**Mus musculus Thap1 (THAP domain-containing protein 1) [Q8CHW1]**

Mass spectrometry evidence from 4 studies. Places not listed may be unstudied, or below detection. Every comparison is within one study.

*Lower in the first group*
- splenic CD23+ B cells from mice, purified and stimulated in vitro | TLR9 ligand added vs none, in wild-type B cells stimulated with anti-IgM and anti-CD40 | 1.4-fold (n=4)
- splenic CD23+ B cells from mice, purified and stimulated in vitro | TLR9 ligand added vs none, in Rock1 knockout B cells stimulated with anti-IgM and anti-CD40 | 1.3-fold (n=4)
- B cells purified from lymph nodes of adult C57BL/6 mice | anti-CD40 + IL-4 (40 h) vs naive | quantified only in naive (n=3)
- B cells purified from lymph nodes of adult C57BL/6 mice | anti-IgM + anti-CD40 (40 h) vs naive | 3.6-fold (n=3)
- B cells purified from lymph nodes of adult C57BL/6 mice | anti-IgM + anti-CD40 + IL-4 (40 h) vs naive | 4.9-fold (n=3)
- B cells purified from lymph nodes of adult C57BL/6 mice | anti-IgM + IL-4 (40 h) vs naive | quantified only in naive (n=3)
- sorted male germ cells from mouse testis | early diplotene vs late pachytene spermatocytes | quantified only in Late pachytene (n=3)

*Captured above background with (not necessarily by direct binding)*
- DNA pull-downs from nuclear extracts of mouse 38B9 pre-B lymphoma cells | wild-type Emu enhancer bait vs Emu enhancer with reversed CORE sequence bait | 2.1-fold (n=6)